== Mus musculus Grin3b – Glutamate receptor ionotropic, NMDA 3B ==

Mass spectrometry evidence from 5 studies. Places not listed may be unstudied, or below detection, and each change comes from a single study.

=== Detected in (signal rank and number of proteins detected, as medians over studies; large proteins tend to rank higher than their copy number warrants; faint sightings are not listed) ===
  cortical GFP-negative cells [#300 of 4700 (1 study)]

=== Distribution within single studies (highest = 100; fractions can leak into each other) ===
  fractions of 4T1 cells: motile vesicles 100, blebbisomes 44, 2800 g pellet 30, large extracellular vesicles 5

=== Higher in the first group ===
  activated vs naive, in primary B cells from mouse lymph nodes: quantified only in Activated control (n=3)
  postnatal day 15 vs day 10, in oocytes isolated from mouse ovaries: quantified only in P15 (n=6)

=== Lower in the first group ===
  CD3/CD28 activation for 48 h vs non-stimulated, empty vector, in primary CD4+ T cells from mice transduced with an empty vector: 2.1× (n=4)

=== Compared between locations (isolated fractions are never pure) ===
  MoVes vs large EVs, in extracellular vesicles from mouse 4T1 breast cancer cells: 16× higher (n=3)
  GFP-positive interneurons vs GFP-negative cells, both sham, in Mus musculus: 3.9× lower (n=6)